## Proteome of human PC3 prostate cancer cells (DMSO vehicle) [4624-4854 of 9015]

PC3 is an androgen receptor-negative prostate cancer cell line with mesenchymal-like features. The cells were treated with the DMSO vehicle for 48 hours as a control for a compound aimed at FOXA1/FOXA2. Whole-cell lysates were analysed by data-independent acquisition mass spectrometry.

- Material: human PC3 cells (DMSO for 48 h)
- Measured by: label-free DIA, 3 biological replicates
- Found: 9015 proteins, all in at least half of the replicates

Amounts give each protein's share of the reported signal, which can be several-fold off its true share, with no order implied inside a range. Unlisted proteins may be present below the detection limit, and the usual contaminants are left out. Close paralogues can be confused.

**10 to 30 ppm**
ACBD5 (Acyl-CoA-binding domain-containing protein 5); AFTPH (Aftiphilin); AHDC1 (Transcription factor Gibbin); AIFM2 (Ferroptosis suppressor protein 1); AK5 (Adenylate kinase isoenzyme 5); AKAP9 (A-kinase anchor protein 9); ALG12 (Dol-P-Man:Man(7)GlcNAc(2)-PP-Dol alpha-1,6-mannosyltransferase); AMFR (E3 ubiquitin-protein ligase AMFR); ANK2 (Ankyrin-2); ANKRD50 (Ankyrin repeat domain-containing protein 50); ANO10 (Anoctamin-10); AP5B1 (AP-5 complex subunit beta-1); AP5M1 (AP-5 complex subunit mu-1); ARHGAP35 (Rho GTPase-activating protein 35); ARID2 (AT-rich interactive domain-containing protein 2); ATL1 (Atlastin-1); AURKA (Aurora kinase A); BIRC5 (Baculoviral IAP repeat-containing protein 5); BMI1 (Polycomb complex protein BMI-1); BPNT2 (Golgi-resident adenosine 3',5'-bisphosphate 3'-phosphatase); C17orf75 (Protein Njmu-R1); C1orf174 (UPF0688 protein C1orf174); C2orf69 (Mitochondrial protein C2orf69); C3 (Complement C3); CALCOCO2 (Calcium-binding and coiled-coil domain-containing protein 2); CCDC127 (Coiled-coil domain-containing protein 127); CCNT1 (Cyclin-T1); CDH1 (Cadherin-1); CDK13 (Cyclin-dependent kinase 13).
CDK5RAP1 (Mitochondrial tRNA methylthiotransferase CDK5RAP1); CEP76 (Centrosomal protein of 76 kDa); CFAP418 (Cilia- and flagella-associated protein 418); CHAC2 (Glutathione-specific gamma-glutamylcyclotransferase 2); CHKB (Choline/ethanolamine kinase); CHMP6 (Charged multivesicular body protein 6); CKAP2 (Cytoskeleton-associated protein 2); COA7 (Cytochrome c oxidase assembly factor 7); COG8 (Conserved oligomeric Golgi complex subunit 8); COX18 (Cytochrome c oxidase assembly protein COX18, mitochondrial); CRTC1 (CREB-regulated transcription coactivator 1); CTHRC1 (Collagen triple helix repeat-containing protein 1); CWC25 (Pre-mRNA-splicing factor CWC25 homolog); CYBC1 (Cytochrome b-245 chaperone 1); CYREN (Cell cycle regulator of non-homologous end joining); DCAF16 (DDB1- and CUL4-associated factor 16); DCBLD2 (Discoidin, CUB and LCCL domain-containing protein 2); DCTN6 (Dynactin subunit 6); DCUN1D4 (DCN1-like protein 4); DERL2 (Derlin-2); DHODH (Dihydroorotate dehydrogenase (quinone), mitochondrial); DHTKD1 (2-oxoadipate dehydrogenase complex component E1); DHX34 (Probable ATP-dependent RNA helicase DHX34); DIS3L2 (DIS3-like exonuclease 2); DLG3 (Disks large homolog 3); DMXL2 (DmX-like protein 2); DPF2 (Zinc finger protein ubi-d4); DPH6 (Diphthine--ammonia ligase); DUS2 (tRNA-dihydrouridine(20) synthase [NAD(P)+]-like).
EARS2 (Nondiscriminating glutamyl-tRNA synthetase EARS2, mitochondrial); EFNB1 (Ephrin-B1); EFR3A (Protein EFR3 homolog A); EIF1AD (Probable RNA-binding protein EIF1AD); ELP5 (Elongator complex protein 5); ENPP1 (Ectonucleotide pyrophosphatase/phosphodiesterase family member 1); ERG28 (Ergosterol biosynthetic protein 28 homolog); FAM32A (Protein FAM32A); FAM83D (Protein FAM83D); FAM89B (Leucine repeat adapter protein 25); FBRS (Probable fibrosin-1); FBXO45 (F-box/SPRY domain-containing protein 1); FCF1 (rRNA-processing protein FCF1 homolog); GCC2 (GRIP and coiled-coil domain-containing protein 2); GLI3 (Transcriptional activator GLI3); GOLT1B (Vesicle transport protein GOT1B); GPC4 (Glypican-4); GPN3 (GPN-loop GTPase 3); GPS2 (G protein pathway suppressor 2); GSTM4 (Glutathione S-transferase Mu 4); HIGD1A (HIG1 domain family member 1A, mitochondrial); IGFBP4 (Insulin-like growth factor-binding protein 4); IL1RAP (Interleukin-1 receptor accessory protein); ITPRID2 (Protein ITPRID2); KDM1B (Lysine-specific histone demethylase 2); KDM4A (Lysine-specific demethylase 4A); KIAA2013 (Uncharacterized protein KIAA2013); KIF15 (Kinesin-like protein KIF15); KIFAP3 (Kinesin-associated protein 3).
KIFC1 (Kinesin-like protein KIFC1); KIN (DNA/RNA-binding protein KIN17); KLHL42 (Kelch-like protein 42); KNL1 (Outer kinetochore KNL1 complex subunit KNL1); LETMD1 (LETM1 domain-containing protein 1); LPIN1 (Phosphatidate phosphatase LPIN1); LPIN2 (Phosphatidate phosphatase LPIN2); LRR1 (Leucine-rich repeat protein 1); LSM14A (Protein LSM14 homolog A); MAD1L1 (Mitotic spindle assembly checkpoint protein MAD1); MAP3K6 (Mitogen-activated protein kinase kinase kinase 6); MAP4K3 (Mitogen-activated protein kinase kinase kinase kinase 3); MAP7 (Ensconsin); MED19 (Mediator of RNA polymerase II transcription subunit 19); MED22 (Mediator of RNA polymerase II transcription subunit 22); MFN1 (Mitofusin-1); MIF (Macrophage migration inhibitory factor); MPP2 (MAGUK p55 subfamily member 2); MRPS14 (Small ribosomal subunit protein uS14m); MST1R (Macrophage-stimulating protein receptor); MTA3 (Metastasis-associated protein MTA3); MTFMT (Methionyl-tRNA formyltransferase, mitochondrial); MTHFS (5-formyltetrahydrofolate cyclo-ligase); MTMR12 (Myotubularin-related protein 12); MTPAP (Poly(A) RNA polymerase, mitochondrial); MUC5AC (Mucin-5AC); MZT1 (Mitotic-spindle organizing protein 1); NDE1 (Nuclear distribution protein nudE homolog 1); NDUFA7 (NADH dehydrogenase [ubiquinone] 1 alpha subcomplex subunit 7).
NFKB2 (Nuclear factor NF-kappa-B p100 subunit); NME6 (Nucleoside diphosphate kinase 6); NSUN4 (5-cytosine rRNA methyltransferase NSUN4); NUDT16L1 (Tudor-interacting repair regulator protein); ORC6 (Origin recognition complex subunit 6); PCCA (Propionyl-CoA carboxylase alpha chain, mitochondrial); PDXP (Chronophin); PEX1 (Peroxisomal ATPase PEX1); PEX11B (Peroxisomal membrane protein 11B); PHAF1 (Phagosome assembly factor 1); PHF10 (PHD finger protein 10); PHF3 (PHD finger protein 3); PHF8 (Histone lysine demethylase PHF8); PHKA1 (Phosphorylase b kinase regulatory subunit alpha, skeletal muscle isoform); PHKA2 (Phosphorylase b kinase regulatory subunit alpha, liver isoform); PIK3R2 (Phosphatidylinositol 3-kinase regulatory subunit beta); PLA2G15 (Lysosomal phospholipase A and acyltransferase); PLA2G4A (Cytosolic phospholipase A2); PLIN4 (Perilipin-4); PM20D2 (Xaa-Arg dipeptidase); PNKD (Probable thioesterase PNKD); PPP2R2D (Serine/threonine-protein phosphatase 2A 55 kDa regulatory subunit B delta isoform); PPP2R5B (Serine/threonine-protein phosphatase 2A 56 kDa regulatory subunit beta isoform); PRR11 (Proline-rich protein 11); PRR12 (Proline-rich protein 12); PTPMT1 (Phosphatidylglycerophosphatase and protein-tyrosine phosphatase 1); PTPN14 (Tyrosine-protein phosphatase non-receptor type 14); RAB27B (Ras-related protein Rab-27B); RABGGTB (Geranylgeranyl transferase type-2 subunit beta).
RBPJ (Recombining binding protein suppressor of hairless); RBSN (Rabenosyn-5); RCE1 (CAAX prenyl protease 2); RFX1 (MHC class II regulatory factor RFX1); RIOK1 (Serine/threonine-protein kinase RIO1); RNASET2 (Ribonuclease T2); RNF7 (RING-box protein 2); ROMO1 (Reactive oxygen species modulator 1); ROR1 (Inactive tyrosine-protein kinase transmembrane receptor ROR1); RPP25L (Ribonuclease P protein subunit p25-like protein); RPS26 (Small ribosomal subunit protein eS26); RRN3 (RNA polymerase I-specific transcription initiation factor RRN3); RSRC1 (Serine/Arginine-related protein 53); SAMD4A (Protein Smaug homolog 1); SAP30 (Histone deacetylase complex subunit SAP30); SCAF1 (Splicing factor, arginine/serine-rich 19); SCO2 (Protein SCO2 homolog, mitochondrial); SCRN2 (Secernin-2); SELENOT (Thioredoxin reductase-like selenoprotein T); SEPSECS (O-phosphoseryl-tRNA(Sec) selenium transferase); SFT2D3 (Vesicle transport protein SFT2C); SGPP1 (Sphingosine-1-phosphate phosphatase 1); SH3BP1 (SH3 domain-binding protein 1); SHOC2 (Leucine-rich repeat protein SHOC-2); SIAE (Sialate O-acetylesterase); SIGIRR (Single Ig IL-1-related receptor); SIN3B (Paired amphipathic helix protein Sin3b); SIRT2 (NAD-dependent protein deacetylase sirtuin-2); SKP2 (S-phase kinase-associated protein 2).
SLC12A7 (Solute carrier family 12 member 7); SLC25A32 (Solute carrier family 25 member 32); SLC30A9 (Proton-coupled zinc antiporter SLC30A9, mitochondrial); SLC35A4 (SLC35A4 upstream open reading frame protein); SLFN5 (Schlafen family member 5); SMARCE1 (SWI/SNF-related matrix-associated actin-dependent regulator of chromatin subfamily E member 1); SMG7 (Nonsense-mediated mRNA decay factor SMG7); SNX14 (Sorting nexin-14); SPHK1 (Sphingosine kinase 1); SPINT2 (Kunitz-type protease inhibitor 2); ST14 (Suppressor of tumorigenicity 14 protein); ST3GAL4 (CMP-N-acetylneuraminate-beta-galactosamide-alpha-2,3-sialyltransferase 4); STEAP2 (Metalloreductase STEAP2); STING1 (Stimulator of interferon genes protein); STK38L (Serine/threonine-protein kinase 38-like); SYDE1 (Rho GTPase-activating protein SYDE1); SYNE2 (Nesprin-2); SYNJ1 (Synaptojanin-1); SYNRG (Synergin gamma); TAF12 (Transcription initiation factor TFIID subunit 12); TAF6 (Transcription initiation factor TFIID subunit 6); TARBP1 (tRNA (guanosine(18)-2'-O)-methyltransferase TARBP1); TBCEL (Tubulin-specific chaperone cofactor E-like protein); TBL1X (F-box-like/WD repeat-containing protein TBL1X); TBX3 (T-box transcription factor TBX3); TIMELESS (Protein timeless homolog); TIMM10 (Mitochondrial import inner membrane translocase subunit Tim10); TLE1 (Transducin-like enhancer protein 1); TMEM131 (Transmembrane protein 131).
TMEM165 (Putative divalent cation/proton antiporter TMEM165); TRAF6 (TNF receptor-associated factor 6); TRAPPC11 (Trafficking protein particle complex subunit 11); TRAPPC2/TRAPPC2B (Trafficking protein particle complex subunit 2); TRIM11 (E3 ubiquitin-protein ligase TRIM11); TRIM24 (Transcription intermediary factor 1-alpha); TRIM3 (Tripartite motif-containing protein 3); TRIM4 (E3 ubiquitin-protein ligase TRIM4); TRMU (Mitochondrial tRNA-specific 2-thiouridylase 1); TSEN2 (tRNA-splicing endonuclease subunit Sen2); TWSG1 (Twisted gastrulation protein homolog 1); UACA (Uveal autoantigen with coiled-coil domains and ankyrin repeats); UBE2L6 (Ubiquitin/ISG15-conjugating enzyme E2 L6); UBE3B (Ubiquitin-protein ligase E3B); UBR2 (E3 ubiquitin-protein ligase UBR2); UQCC2 (Ubiquinol-cytochrome c reductase complex assembly factor 2); USP36 (Ubiquitin carboxyl-terminal hydrolase 36); VANGL1 (Vang-like protein 1); VAV2 (Guanine nucleotide exchange factor VAV2); VPS13A (Intermembrane lipid transfer protein VPS13A); WAC (WW domain-containing adapter protein with coiled-coil); WIPF2 (WAS/WASL-interacting protein family member 2); XRCC3 (DNA repair protein XRCC3); ZBTB10 (Zinc finger and BTB domain-containing protein 10); ZBTB21 (Zinc finger and BTB domain-containing protein 21); ZC3H12C (Probable ribonuclease ZC3H12C); ZC3HAV1L (Zinc finger CCCH-type antiviral protein 1-like); ZNFX1 (NFX1-type zinc finger-containing protein 1).